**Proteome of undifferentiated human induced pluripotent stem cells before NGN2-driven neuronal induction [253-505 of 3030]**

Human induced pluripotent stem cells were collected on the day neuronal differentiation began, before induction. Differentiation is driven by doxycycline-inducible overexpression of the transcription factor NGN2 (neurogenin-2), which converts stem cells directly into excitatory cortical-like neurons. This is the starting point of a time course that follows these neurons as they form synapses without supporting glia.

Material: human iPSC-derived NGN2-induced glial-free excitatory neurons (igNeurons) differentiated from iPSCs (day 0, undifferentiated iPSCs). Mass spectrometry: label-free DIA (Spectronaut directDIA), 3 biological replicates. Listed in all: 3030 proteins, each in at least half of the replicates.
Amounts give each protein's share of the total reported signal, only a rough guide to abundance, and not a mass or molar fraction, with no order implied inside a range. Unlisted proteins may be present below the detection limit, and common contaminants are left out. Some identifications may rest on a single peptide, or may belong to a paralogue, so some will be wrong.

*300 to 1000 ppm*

| symbol | name |
| --- | --- |
| AASS | Alpha-aminoadipic semialdehyde synthase, mitochondrial |
| ACAT2 | Acetyl-CoA acetyltransferase, cytosolic |
| ACP1 | Low molecular weight phosphotyrosine protein phosphatase |
| ACTR3 | Actin-related protein 3 |
| ADSS2 | Adenylosuccinate synthetase isozyme 2 |
| AK4 | Adenylate kinase 4, mitochondrial |
| AKAP12 | A-kinase anchor protein 12 |
| ANP32A | Acidic leucine-rich nuclear phosphoprotein 32 family member A |
| ANXA6 | Annexin A6 |
| AP2A1 | AP-2 complex subunit alpha-1 |
| AP2M1 | AP-2 complex subunit mu |
| APEH | Acylamino-acid-releasing enzyme |
| API5 | Apoptosis inhibitor 5 |
| ARCN1 | Coatomer subunit delta |
| ARPC4 | Actin-related protein 2/3 complex subunit 4 |
| ARSF | Arylsulfatase F |
| ATP1A1 | Sodium/potassium-transporting ATPase subunit alpha-1 |
| ATP5F1C | ATP synthase F(1) complex subunit gamma, mitochondrial |
| ATP5PO | ATP synthase peripheral stalk subunit OSCP, mitochondrial |
| BCLAF1 | Bcl-2-associated transcription factor 1 |
| BSG | Basigin |
| CAND1 | Cullin-associated NEDD8-dissociated protein 1 |
| CANX | Calnexin |
| CAP1 | Adenylyl cyclase-associated protein 1 |
| CAPRIN1 | Caprin-1 |
| CAPZB | F-actin-capping protein subunit beta |
| CARHSP1 | Calcium-regulated heat-stable protein 1 |
| CARM1 | Histone-arginine methyltransferase CARM1 |
| CCAR1 | Cell division cycle and apoptosis regulator protein 1 |
| CCAR2 | Cell cycle and apoptosis regulator protein 2 |
| CCT5 | T-complex protein 1 subunit epsilon |
| CDC37 | Hsp90 co-chaperone Cdc37 |
| CKB | Creatine kinase B-type |
| CLDN6 | Claudin-6 |
| CLTA | Clathrin light chain A |
| CNN3 | Calponin-3 |
| COPA | Coatomer subunit alpha |
| CORO1B | Coronin-1B |
| COX4I1 | Cytochrome c oxidase subunit 4 isoform 1, mitochondrial |
| COX5B | Cytochrome c oxidase subunit 5B, mitochondrial |
| COX6C | Cytochrome c oxidase subunit 6C |
| CPSF6 | Cleavage and polyadenylation specificity factor subunit 6 |
| CRABP1 | Cellular retinoic acid-binding protein 1 |
| CRMP1 | Dihydropyrimidinase-related protein 1 |
| CS | Citrate synthase, mitochondrial |
| CSDE1 | Cold shock domain-containing protein E1 |
| CTNND1 | Catenin delta-1 |
| CTSC | Dipeptidyl peptidase 1 |
| CTTN | Src substrate cortactin |
| CYCS | Cytochrome c |
| CYP2S1 | Cytochrome P450 2S1 |
| DBN1 | Drebrin |
| DDB1 | DNA damage-binding protein 1 |
| DDX1 | ATP-dependent RNA helicase DDX1 |
| DDX17 | Probable ATP-dependent RNA helicase DDX17 |
| DDX39B | Spliceosome RNA helicase DDX39B |
| DDX3X | ATP-dependent RNA helicase DDX3X |
| DDX6 | Probable ATP-dependent RNA helicase DDX6 |
| DEK | Protein DEK |
| DHCR7 | 7-dehydrocholesterol reductase |
| DHX15 | ATP-dependent RNA helicase DHX15 |
| DHX9 | ATP-dependent RNA helicase A |
| DIDO1 | Death-inducer obliterator 1 |
| DLST | Dihydrolipoyllysine-residue succinyltransferase component of 2-oxoglutarate dehydrogenase complex, mitochondrial |
| DNAJA1 | DnaJ homolog subfamily A member 1 |
| DNAJA2 | DnaJ homolog subfamily A member 2 |
| DPP3 | Dipeptidyl peptidase 3 |
| DPPA4 | Developmental pluripotency-associated protein 4 |
| DPYS | Dihydropyrimidinase |
| DUT | Deoxyuridine 5'-triphosphate nucleotidohydrolase, mitochondrial |
| DYNC1H1 | Cytoplasmic dynein 1 heavy chain 1 |
| ECPAS | Proteasome adapter and scaffold protein ECM29 |
| EDF1 | Endothelial differentiation-related factor 1 |
| EEF1A1P5 | Putative elongation factor 1-alpha-like 3 |
| EEF1A2 | Elongation factor 1-alpha 2 |
| EIF2S1 | Eukaryotic translation initiation factor 2 subunit 1 |
| EIF3A | Eukaryotic translation initiation factor 3 subunit A |
| EIF3B | Eukaryotic translation initiation factor 3 subunit B |
| EIF3D | Eukaryotic translation initiation factor 3 subunit D |
| EIF3E | Eukaryotic translation initiation factor 3 subunit E |
| EIF3F | Eukaryotic translation initiation factor 3 subunit F |
| EIF4G1 | Eukaryotic translation initiation factor 4 gamma 1 |
| EIF4G2 | Eukaryotic translation initiation factor 4 gamma 2 |
| EIF5 | Eukaryotic translation initiation factor 5 |
| EIF6 | Eukaryotic translation initiation factor 6 |
| EWSR1 | RNA-binding protein EWS |
| EZR | Ezrin |
| FABP5 | Fatty acid-binding protein 5 |
| FARSB | Phenylalanine--tRNA ligase beta subunit |
| FDPS | Farnesyl pyrophosphate synthase |
| FEN1 | Flap endonuclease 1 |
| FGF2 | Fibroblast growth factor 2 |
| FKBP3 | Peptidyl-prolyl cis-trans isomerase FKBP3 |
| FUS | RNA-binding protein FUS |
| GCN1 | Stalled ribosome sensor GCN1 |
| GDAP1L1 | Ganglioside-induced differentiation-associated protein 1-like 1 |
| GLO1 | Lactoylglutathione lyase |
| GLOD4 | Glyoxalase domain-containing protein 4 |
| GNB1 | Guanine nucleotide-binding protein G(I)/G(S)/G(T) subunit beta-1 |
| GOT1 | Aspartate aminotransferase, cytoplasmic |
| GTF2I | General transcription factor II-I |
| HADHB | Trifunctional enzyme subunit beta, mitochondrial |
| HDLBP | Vigilin |
| HINT1 | Adenosine 5'-monophosphoramidase HINT1 |
| HK1 | Hexokinase-1 |
| HMGB1 | High mobility group protein B1 |
| HNRNPL | Heterogeneous nuclear ribonucleoprotein L |
| HSD17B12 | Very-long-chain 3-oxoacyl-CoA reductase |
| HSD17B4 | Peroxisomal multifunctional enzyme type 2 |
| HSPB1 | Heat shock protein beta-1 |
| HYOU1 | Hypoxia up-regulated protein 1 |
| ILF2 | Interleukin enhancer-binding factor 2 |
| ILF3 | Interleukin enhancer-binding factor 3 |
| IPO4 | Importin-4 |
| IPO5 | Importin-5 |
| KARS1 | Lysine--tRNA ligase |
| KRT18 | Keratin, type I cytoskeletal 18 |
| KRT20 | Keratin, type I cytoskeletal 20 |
| KRT8 | Keratin, type II cytoskeletal 8 |
| LARP1 | La-related protein 1 |
| LARS1 | Leucine--tRNA ligase, cytoplasmic |
| LASP1 | LIM and SH3 domain protein 1 |
| LMAN2 | Vesicular integral-membrane protein VIP36 |
| LRRC47 | Leucine-rich repeat-containing protein 47 |
| LRRC59 | Leucine-rich repeat-containing protein 59 |
| LTA4H | Leukotriene A-4 hydrolase |
| MAGED2 | Melanoma-associated antigen D2 |
| MAPK1 | Mitogen-activated protein kinase 1 |
| MARCKSL1 | MARCKS-related protein |
| MARS1 | Methionine--tRNA ligase, cytoplasmic |
| MATR3 | Matrin-3 |
| MCM4 | DNA replication licensing factor MCM4 |
| MCM5 | DNA replication licensing factor MCM5 |
| MCM6 | DNA replication licensing factor MCM6 |
| MSN | Moesin |
| NARS1 | Asparagine--tRNA ligase, cytoplasmic |
| NAV1 | Neuron navigator 1 |
| NONO | Non-POU domain-containing octamer-binding protein |
| NPC2 | NPC intracellular cholesterol transporter 2 |
| NPEPPS | Puromycin-sensitive aminopeptidase |
| NUTF2 | Nuclear transport factor 2 |
| OAT | Ornithine aminotransferase, mitochondrial |
| OLA1 | Obg-like ATPase 1 |
| P4HB | Protein disulfide-isomerase |
| PABPC4 | Polyadenylate-binding protein 4 |
| PACS1 | Phosphofurin acidic cluster sorting protein 1 |
| PAFAH1B2 | Platelet-activating factor acetylhydrolase IB subunit alpha2 |
| PAFAH1B3 | Platelet-activating factor acetylhydrolase IB subunit alpha1 |
| PARP1 | Poly [ADP-ribose] polymerase 1 |
| PCBP3 | Poly(rC)-binding protein 3 |
| PCK2 | Phosphoenolpyruvate carboxykinase [GTP], mitochondrial |
| PCMT1 | Protein-L-isoaspartate(D-aspartate) O-methyltransferase |
| PDHB | Pyruvate dehydrogenase E1 component subunit beta, mitochondrial |
| PEPD | Xaa-Pro dipeptidase |
| PFAS | Phosphoribosylformylglycinamidine synthase |
| PGAM1 | Phosphoglycerate mutase 1 |
| PGRMC1 | Membrane-associated progesterone receptor component 1 |
| PPA1 | Inorganic pyrophosphatase |
| PPAT | Amidophosphoribosyltransferase |
| PPP1R9B | Neurabin-2 |
| PPT1 | Palmitoyl-protein thioesterase 1 |
| PRDX4 | Peroxiredoxin-4 |
| PRDX5 | Peroxiredoxin-5, mitochondrial |
| PSAP | Prosaposin |
| PSMA3 | Proteasome subunit alpha type-3 |
| PSMA5 | Proteasome subunit alpha type-5 |
| PSMA6 | Proteasome subunit alpha type-6 |
| PSMB2 | Proteasome subunit beta type-2 |
| PSMB4 | Proteasome subunit beta type-4 |
| PSMB5 | Proteasome subunit beta type-5 |
| PSMB6 | Proteasome subunit beta type-6 |
| PSMB7 | Proteasome subunit beta type-7 |
| PSMC6 | 26S proteasome regulatory subunit 10B |
| PSMD1 | 26S proteasome non-ATPase regulatory subunit 1 |
| PSMD11 | 26S proteasome non-ATPase regulatory subunit 11 |
| PSMD13 | 26S proteasome non-ATPase regulatory subunit 13 |
| PSMD14 | 26S proteasome non-ATPase regulatory subunit 14 |
| PSMD2 | 26S proteasome non-ATPase regulatory subunit 2 |
| PSPC1 | Paraspeckle component 1 |
| PUF60 | Poly(U)-binding-splicing factor PUF60 |
| QARS1 | Glutamine--tRNA ligase |
| RAB25 | Ras-related protein Rab-25 |
| RAB7A | Ras-related protein Rab-7a |
| RANBP1 | Ran-specific GTPase-activating protein |
| RANGAP1 | Ran GTPase-activating protein 1 |
| RARS1 | Arginine--tRNA ligase, cytoplasmic |
| RBM14 | RNA-binding protein 14 |
| RPL13A | Large ribosomal subunit protein uL13 |
| RPL15 | Large ribosomal subunit protein eL15 |
| RPL18A | Large ribosomal subunit protein eL20 |
| RPL19 | Large ribosomal subunit protein eL19 |
| RPL23A | Large ribosomal subunit protein uL23 |
| RPL32 | Large ribosomal subunit protein eL32 |
| RPL35A | Large ribosomal subunit protein eL33 |
| RPL36 | Large ribosomal subunit protein eL36 |
| RPS17 | Small ribosomal subunit protein eS17 |
| RPS21 | Small ribosomal subunit protein eS21 |
| RPS24 | Small ribosomal subunit protein eS24 |
| RPS29 | Small ribosomal subunit protein uS14 |
| RTN3 | Reticulon-3 |
| RUVBL1 | RuvB-like 1 |
| RUVBL2 | RuvB-like 2 |
| SAE1 | SUMO-activating enzyme subunit 1 |
| SARNP | SAP domain-containing ribonucleoprotein |
| SARS1 | Serine--tRNA ligase, cytoplasmic |
| SEC23A | Protein transport protein Sec23A |
| SEPTIN2 | Septin-2 |
| SEPTIN9 | Septin-9 |
| SERBP1 | SERPINE1 mRNA-binding protein 1 |
| SF3B2 | Splicing factor 3B subunit 2 |
| SFPQ | Splicing factor, proline- and glutamine-rich |
| SLC16A1 | Monocarboxylate transporter 1 |
| SLC25A5 | ADP/ATP translocase 2 |
| SLC25A6 | ADP/ATP translocase 3 |
| SLC2A1 | Solute carrier family 2, facilitated glucose transporter member 1 |
| SND1 | Staphylococcal nuclease domain-containing protein 1 |
| SNRNP70 | U1 small nuclear ribonucleoprotein 70 kDa |
| SNU13 | NHP2-like protein 1 |
| SNX3 | Sorting nexin-3 |
| SORD | Sorbitol dehydrogenase |
| SPTBN1 | Spectrin beta chain, non-erythrocytic 1 |
| SRI | Sorcin |
| SRM | Spermidine synthase |
| SRP14 | Signal recognition particle 14 kDa protein |
| SRRM2 | Serine/arginine repetitive matrix protein 2 |
| SRRT | Serrate RNA effector molecule homolog |
| SRSF7 | Serine/arginine-rich splicing factor 7 |
| SSB | Lupus La protein |
| STMN1 | Stathmin |
| STRAP | Serine-threonine kinase receptor-associated protein |
| SUB1 | Activated RNA polymerase II transcriptional coactivator p15 |
| TCEA1 | Transcription elongation factor A protein 1 |
| TNPO1 | Transportin-1 |
| TPP2 | Tripeptidyl-peptidase 2 |
| TUBA1C | Tubulin alpha-1C chain |
| TXN | Thioredoxin |
| TXNDC12 | Thioredoxin domain-containing protein 12 |
| TXNDC17 | Thioredoxin domain-containing protein 17 |
| TXNDC5 | Thioredoxin domain-containing protein 5 |
| TXNL1 | Thioredoxin-like protein 1 |
| U2AF2 | Splicing factor U2AF 65 kDa subunit |
| UBAP2L | Ubiquitin-associated protein 2-like |
| UBE2K | Ubiquitin-conjugating enzyme E2 K |
| UBE2V1 | Ubiquitin-conjugating enzyme E2 variant 1 |
| USP5 | Ubiquitin carboxyl-terminal hydrolase 5 |
| VAT1 | Synaptic vesicle membrane protein VAT-1 homolog |
| VDAC3 | Non-selective voltage-gated ion channel VDAC3 |
| WDR77 | Methylosome protein WDR77 |
| XPO1 | Exportin-1 |
| YBX1 | Y-box-binding protein 1 |
| YWHAB | 14-3-3 protein beta/alpha |
| YWHAH | 14-3-3 protein eta |
| YWHAQ | 14-3-3 protein theta |